== Proteins in cultured human control skin fibroblasts (1 to 236 of 5670) ==

Control skin fibroblasts were grown in culture, lysed whole and analysed by label-free data-independent mass spectrometry. They serve as the reference in a study of fibroblasts from a patient with TIMM50-associated mitochondrial disease (3-methylglutaconic aciduria type 9).

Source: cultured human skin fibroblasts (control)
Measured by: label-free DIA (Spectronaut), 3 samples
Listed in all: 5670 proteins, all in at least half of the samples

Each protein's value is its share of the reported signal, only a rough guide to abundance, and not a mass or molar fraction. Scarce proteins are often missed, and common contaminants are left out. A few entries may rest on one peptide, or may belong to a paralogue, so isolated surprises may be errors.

gene	protein id	protein name	share (ppm)	seen in
VIM	P08670	Vimentin	130000	3/3
H4C1	P62805	Histone H4	27000	3/3
ANXA5	P08758	Annexin A5	17000	3/3
LGALS1	P09382	Galectin-1	16000	3/3
PRDX6	P30041	Peroxiredoxin-6	9700	3/3
PFN1	P07737	Profilin-1	9400	3/3
FLNA	P21333	Filamin-A	7500	3/3
ENO1	P06733	Alpha-enolase	6500	3/3
HSPB1	P04792	Heat shock protein beta-1	5800	3/3
SERPINH1	P50454	Serpin H1	5800	3/3
HSP90B1	P14625	Endoplasmin	5700	3/3
TAGLN	Q01995	Transgelin	5700	3/3
EEF2	P13639	Elongation factor 2	5600	3/3
CALR	P27797	Calreticulin	5500	3/3
PPIB	P23284	Peptidyl-prolyl cis-trans isomerase B	5000	3/3
TUBB	P07437	Tubulin beta chain	4400	3/3
PDIA3	P30101	Protein disulfide-isomerase A3	4300	3/3
VCL	P18206	Vinculin	4100	3/3
ANXA1	P04083	Annexin A1	4000	3/3
PPIA	P62937	Peptidyl-prolyl cis-trans isomerase A	3900	3/3
RPL12	P30050	Large ribosomal subunit protein uL11	3700	3/3
PRDX1	Q06830	Peroxiredoxin-1	3500	3/3
PHGDH	O43175	D-3-phosphoglycerate dehydrogenase	3500	3/3
TUBB4B	P68371	Tubulin beta-4B chain	3400	3/3
CLTC	Q00610	Clathrin heavy chain 1	3300	3/3
MYL12B/MYL12A	O14950	Myosin regulatory light chain 12B	3300	3/3
P4HB	P07237	Protein disulfide-isomerase	3200	3/3
GSTP1	P09211	Glutathione S-transferase P	3200	3/3
RPS9	P46781	Small ribosomal subunit protein uS4	3100	3/3
RPL27A	P46776	Large ribosomal subunit protein uL15	3000	3/3
COL6A1	P12109	Collagen alpha-1(VI) chain	2900	3/3
HSPA5	P11021	Endoplasmic reticulum chaperone BiP	2900	3/3
ANPEP	P15144	Aminopeptidase N	2900	3/3
ATP5F1B	P06576	ATP synthase F(1) complex subunit beta, mitochondrial	2800	3/3
HSP90AA1	P07900	Heat shock protein HSP 90-alpha	2700	3/3
RPS18	P62269	Small ribosomal subunit protein uS13	2700	3/3
RPS2	P15880	Small ribosomal subunit protein uS5	2600	3/3
MYH9	P35579	Myosin-9	2600	3/3
MVP	Q14764	Major vault protein	2600	3/3
ALDOA	P04075	Fructose-bisphosphate aldolase A	2600	3/3
RNH1	P13489	Ribonuclease inhibitor	2500	3/3
RPS15A	P62244	Small ribosomal subunit protein uS8	2500	3/3
THY1	P04216	Thy-1 membrane glycoprotein	2500	3/3
CTSD	P07339	Cathepsin D	2500	3/3
CTSB	P07858	Cathepsin B	2400	3/3
RACK1	P63244	Small ribosomal subunit protein RACK1	2400	3/3
RPS8	P62241	Small ribosomal subunit protein eS8	2400	3/3
ARF4	P18085	ADP-ribosylation factor 4	2400	3/3
RPS16	P62249	Small ribosomal subunit protein uS9	2300	3/3
VCP	P55072	Transitional endoplasmic reticulum ATPase	2200	3/3
PEBP1	P30086	Phosphatidylethanolamine-binding protein 1	2200	3/3
RPS7	P62081	Small ribosomal subunit protein eS7	2200	3/3
GAPDH	P04406	Glyceraldehyde-3-phosphate dehydrogenase	2100	3/3
RPN1	P04843	Dolichyl-diphosphooligosaccharide--protein glycosyltransferase subunit 1	2100	3/3
LAMP1	P11279	Lysosome-associated membrane glycoprotein 1	2100	3/3
RPL7	P18124	Large ribosomal subunit protein uL30	2100	3/3
RPS25	P62851	Small ribosomal subunit protein eS25	2100	3/3
RAN	P62826	GTP-binding nuclear protein Ran	2100	3/3
CLIC1	O00299	Chloride intracellular channel protein 1	2100	3/3
RPS14	P62263	Small ribosomal subunit protein uS11	2100	3/3
RAB7A	P51149	Ras-related protein Rab-7a	2000	3/3
COL1A1	P02452	Collagen alpha-1(I) chain	2000	3/3
AHNAK	Q09666	Neuroblast differentiation-associated protein AHNAK	2000	3/3
CYB5R3	P00387	NADH-cytochrome b5 reductase 3	2000	3/3
TLN1	Q9Y490	Talin-1	1900	3/3
DPYSL2	Q16555	Dihydropyrimidinase-related protein 2	1900	3/3
MSN	P26038	Moesin	1900	3/3
RPL36	Q9Y3U8	Large ribosomal subunit protein eL36	1900	3/3
SERPINB2	P05120	Plasminogen activator inhibitor 2	1900	3/3
RPL8	P62917	Large ribosomal subunit protein uL2	1900	3/3
PGAM1	P18669	Phosphoglycerate mutase 1	1900	3/3
RPL22	P35268	Large ribosomal subunit protein eL22	1900	3/3
MDH2	P40926	Malate dehydrogenase, mitochondrial	1900	3/3
FKBP10	Q96AY3	Peptidyl-prolyl cis-trans isomerase FKBP10	1900	3/3
RCN3	Q96D15	Reticulocalbin-3	1900	3/3
CFL1	P23528	Cofilin-1	1800	3/3
RPL23	P62829	Large ribosomal subunit protein uL14	1800	3/3
ERP29	P30040	Endoplasmic reticulum resident protein 29	1800	3/3
RPS11	P62280	Small ribosomal subunit protein uS17	1800	3/3
GARS1	P41250	Glycine--tRNA ligase	1800	3/3
RPS10	P46783	Small ribosomal subunit protein eS10	1800	3/3
TKT	P29401	Transketolase	1700	3/3
RPS13	P62277	Small ribosomal subunit protein uS15	1700	3/3
ARHGDIA	P52565	Rho GDP-dissociation inhibitor 1	1700	3/3
RPS3A	P61247	Small ribosomal subunit protein eS1	1700	3/3
FKBP1A	P62942	Peptidyl-prolyl cis-trans isomerase FKBP1A	1700	3/3
RPL30	P62888	Large ribosomal subunit protein eL30	1600	3/3
H1-5	P16401	Histone H1.5	1600	3/3
RPS6	P62753	Small ribosomal subunit protein eS6	1600	3/3
RPS4X	P62701	Small ribosomal subunit protein eS4, X isoform	1600	3/3
PCBP1	Q15365	Poly(rC)-binding protein 1	1600	3/3
CKAP4	Q07065	Cytoskeleton-associated protein 4	1600	3/3
LRRC59	Q96AG4	Leucine-rich repeat-containing protein 59	1600	3/3
ACTR3	P61158	Actin-related protein 3	1600	3/3
NNMT	P40261	Nicotinamide N-methyltransferase	1600	3/3
HSPA9	P38646	Stress-70 protein, mitochondrial	1600	3/3
FSCN1	Q16658	Fascin	1600	3/3
HSPA8	P11142	Heat shock cognate 71 kDa protein	1500	3/3
RPL18A	Q02543	Large ribosomal subunit protein eL20	1500	3/3
CORO1C	Q9ULV4	Coronin-1C	1500	3/3
AKR1A1	P14550	Aldo-keto reductase family 1 member A1	1500	3/3
PPL	O60437	Periplakin	1500	3/3
TPM4	P67936	Tropomyosin alpha-4 chain	1500	3/3
EEF1B2	P24534	Elongation factor 1-beta	1500	3/3
S100A4	P26447	Protein S100-A4	1500	3/3
RPL5	P46777	Large ribosomal subunit protein uL18	1500	3/3
HSP90AB1	P08238	Heat shock protein HSP 90-beta	1500	3/3
UBA1	P22314	Ubiquitin-like modifier-activating enzyme 1	1500	3/3
RPS21	P63220	Small ribosomal subunit protein eS21	1500	3/3
PDIA4	P13667	Protein disulfide-isomerase A4	1500	3/3
VDAC1	P21796	Non-selective voltage-gated ion channel VDAC1	1400	3/3
RPS12	P25398	Small ribosomal subunit protein eS12	1400	3/3
RPSA	P08865	Small ribosomal subunit protein uS2	1400	3/3
RPL3	P39023	Large ribosomal subunit protein uL3	1400	3/3
FBXL2	Q9UKC9	F-box/LRR-repeat protein 2	1400	2/3
RPL6	Q02878	Large ribosomal subunit protein eL6	1400	3/3
RPS3	P23396	Small ribosomal subunit protein uS3	1400	3/3
LDHB	P07195	L-lactate dehydrogenase B chain	1400	3/3
TUBB6	Q9BUF5	Tubulin beta-6 chain	1400	3/3
UCHL1	P09936	Ubiquitin carboxyl-terminal hydrolase isozyme L1	1400	3/3
RPL7A	P62424	Large ribosomal subunit protein eL8	1400	3/3
PDIA6	Q15084	Protein disulfide-isomerase A6	1300	3/3
PGD	P52209	6-phosphogluconate dehydrogenase, decarboxylating	1300	3/3
SRSF3	P84103	Serine/arginine-rich splicing factor 3	1300	3/3
ACTA1	P68133	Actin, alpha skeletal muscle	1300	3/3
LMAN2	Q12907	Vesicular integral-membrane protein VIP36	1300	3/3
IQGAP1	P46940	Ras GTPase-activating-like protein IQGAP1	1300	3/3
ADH5	P11766	Alcohol dehydrogenase class-3	1300	3/3
YWHAZ	P63104	14-3-3 protein zeta/delta	1300	3/3
WDR1	O75083	WD repeat-containing protein 1	1300	3/3
SOD1	P00441	Superoxide dismutase [Cu-Zn]	1300	3/3
RPL27	P61353	Large ribosomal subunit protein eL27	1300	3/3
HSPD1	P10809	60 kDa heat shock protein, mitochondrial	1300	3/3
RPL4	P36578	Large ribosomal subunit protein uL4	1300	3/3
PSMA1	P25786	Proteasome subunit alpha type-1	1300	3/3
ARPC2	O15144	Actin-related protein 2/3 complex subunit 2	1300	3/3
HUWE1	Q7Z6Z7	E3 ubiquitin-protein ligase HUWE1	1300	3/3
RPS19	P39019	Small ribosomal subunit protein eS19	1300	3/3
TALDO1	P37837	Transaldolase	1200	3/3
SSR1	P43307	Translocon-associated protein subunit alpha	1200	3/3
FAU	P62861	Ubiquitin-like FUBI-ribosomal protein eS30 fusion protein	1200	3/3
FASN	P49327	Fatty acid synthase	1200	3/3
RPL18	Q07020	Large ribosomal subunit protein eL18	1200	3/3
RPL13	P26373	Large ribosomal subunit protein eL13	1200	3/3
CLIC4	Q9Y696	Chloride intracellular channel protein 4	1200	3/3
SERPINB6	P35237	Serpin B6	1200	3/3
RPL35	P42766	Large ribosomal subunit protein uL29	1100	3/3
DYNC1H1	Q14204	Cytoplasmic dynein 1 heavy chain 1	1100	3/3
MMP14	P50281	Matrix metalloproteinase-14	1100	3/3
MAP1B	P46821	Microtubule-associated protein 1B	1100	3/3
TPI1	P60174	Triosephosphate isomerase	1100	3/3
MIF	P14174	Macrophage migration inhibitory factor	1100	3/3
HNRNPM	P52272	Heterogeneous nuclear ribonucleoprotein M	1100	3/3
YWHAG	P61981	14-3-3 protein gamma	1100	3/3
RPL35A	P18077	Large ribosomal subunit protein eL33	1100	3/3
PKM	P14618	Pyruvate kinase PKM	1100	3/3
TMED9	Q9BVK6	Transmembrane emp24 domain-containing protein 9	1100	3/3
RPL14	P50914	Large ribosomal subunit protein eL14	1100	3/3
PGRMC2	O15173	Membrane-associated progesterone receptor component 2	1100	3/3
PARK7	Q99497	Parkinson disease protein 7	1100	3/3
CAPZA1	P52907	F-actin-capping protein subunit alpha-1	1100	3/3
FHL2	Q14192	Four and a half LIM domains protein 2	1100	3/3
ERP44	Q9BS26	Endoplasmic reticulum resident protein 44	1000	3/3
CAVIN1	Q6NZI2	Caveolae-associated protein 1	1000	3/3
DYNC1LI1	Q9Y6G9	Cytoplasmic dynein 1 light intermediate chain 1	1000	3/3
LGALS3	P17931	Galectin-3	1000	3/3
SHMT2	P34897	Serine hydroxymethyltransferase, mitochondrial	1000	3/3
NCL	P19338	Nucleolin	1000	3/3
RPL38	P63173	Large ribosomal subunit protein eL38	1000	3/3
CDC42	P60953	Cell division control protein 42 homolog	1000	3/3
ACTN4	O43707	Alpha-actinin-4	1000	3/3
HNRNPA2B1	P22626	Heterogeneous nuclear ribonucleoproteins A2/B1	1000	3/3
THBS1	P07996	Thrombospondin-1	1000	3/3
CAV1	Q03135	Caveolin-1	990	3/3
CAPN1	P07384	Calpain-1 catalytic subunit	980	3/3
MGST3	O14880	Glutathione S-transferase 3, mitochondrial	980	3/3
TCP1	P17987	T-complex protein 1 subunit alpha	960	3/3
RPS5	P46782	Small ribosomal subunit protein uS7	960	3/3
MYDGF	Q969H8	Myeloid-derived growth factor	960	3/3
PSMB1	P20618	Proteasome subunit beta type-1	960	3/3
CRTAP	O75718	Cartilage-associated protein	940	3/3
XRCC5	P13010	X-ray repair cross-complementing protein 5	940	3/3
CFL2	Q9Y281	Cofilin-2	940	3/3
EEF1A1	P68104	Elongation factor 1-alpha 1	940	3/3
PRDX2	P32119	Peroxiredoxin-2	930	3/3
ILF2	Q12905	Interleukin enhancer-binding factor 2	930	3/3
ARPC1B	O15143	Actin-related protein 2/3 complex subunit 1B	930	3/3
IDH1	O75874	Isocitrate dehydrogenase [NADP] cytoplasmic	930	3/3
SND1	Q7KZF4	Staphylococcal nuclease domain-containing protein 1	920	3/3
KPNB1	Q14974	Importin subunit beta-1	920	3/3
PTBP1	P26599	Polypyrimidine tract-binding protein 1	920	3/3
RPL39/RPL39P5	P62891	Large ribosomal subunit protein eL39	910	3/3
RPL24	P83731	Large ribosomal subunit protein eL24	910	3/3
PRDX3	P30048	Thioredoxin-dependent peroxide reductase, mitochondrial	900	3/3
AKAP17A	Q02040	A-kinase anchor protein 17A	880	3/3
MYADM	Q96S97	Myeloid-associated differentiation marker	880	3/3
TSPO	P30536	Translocator protein	880	3/3
CANX	P27824	Calnexin	870	3/3
ESD	P10768	S-formylglutathione hydrolase	860	3/3
VAT1	Q99536	Synaptic vesicle membrane protein VAT-1 homolog	840	3/3
CTSZ	Q9UBR2	Cathepsin Z	840	3/3
CNN2	Q99439	Calponin-2	840	3/3
ITGB1	P05556	Integrin beta-1	830	3/3
RPL23A	P62750	Large ribosomal subunit protein uL23	830	3/3
YWHAQ	P27348	14-3-3 protein theta	830	3/3
LMAN1	P49257	Protein ERGIC-53	820	3/3
PDCD6IP	Q8WUM4	Programmed cell death 6-interacting protein	820	3/3
RPN2	P04844	Dolichyl-diphosphooligosaccharide--protein glycosyltransferase subunit 2	820	3/3
SNRPD3	P62318	Small nuclear ribonucleoprotein Sm D3	810	3/3
SARS1	P49591	Serine--tRNA ligase, cytoplasmic	810	3/3
RPL9	P32969	Large ribosomal subunit protein uL6	810	3/3
SEPTIN2	Q15019	Septin-2	800	3/3
HK1	P19367	Hexokinase-1	790	3/3
RPS23	P62266	Small ribosomal subunit protein uS12	790	3/3
RPL26	P61254	Large ribosomal subunit protein uL24	780	3/3
DPP4	P27487	Dipeptidyl peptidase 4	780	3/3
COL8A1	P27658	Collagen alpha-1(VIII) chain	780	3/3
PLOD3	O60568	Multifunctional procollagen lysine hydroxylase and glycosyltransferase LH3	770	3/3
RIPK1	Q13546	Receptor-interacting serine/threonine-protein kinase 1	760	3/3
ANXA11	P50995	Annexin A11	760	3/3
ARPC3	O15145	Actin-related protein 2/3 complex subunit 3	750	3/3
VPS35	Q96QK1	Vacuolar protein sorting-associated protein 35	750	3/3
ASS1	P00966	Argininosuccinate synthase	750	3/3
SUB1	P53999	Activated RNA polymerase II transcriptional coactivator p15	740	3/3
IARS1	P41252	Isoleucine--tRNA ligase, cytoplasmic	740	3/3
LRP1	Q07954	Prolow-density lipoprotein receptor-related protein 1	740	3/3
SLC1A5	Q15758	Neutral amino acid transporter B(0)	740	3/3
CBR1	P16152	Carbonyl reductase [NADPH] 1	730	3/3
RPS29	P62273	Small ribosomal subunit protein uS14	730	3/3
MYL9	P24844	Myosin regulatory light polypeptide 9	720	3/3
SRM	P19623	Spermidine synthase	710	3/3
CS	O75390	Citrate synthase, mitochondrial	710	3/3
ARCN1	P48444	Coatomer subunit delta	710	3/3
HSPE1	P61604	10 kDa heat shock protein, mitochondrial	700	3/3
SPARC	P09486	SPARC	690	3/3
FTL	P02792	Ferritin light chain	690	3/3

Vimentin far exceeds every other protein, and galectin-1, annexins, transgelin, filamin A, serpin H1, collagen VI and Thy-1 are prominent. Together these give a typical mesenchymal fibroblast profile. The three replicates are repeats of cultured fibroblasts, probably from fewer individuals than the replicate count suggests.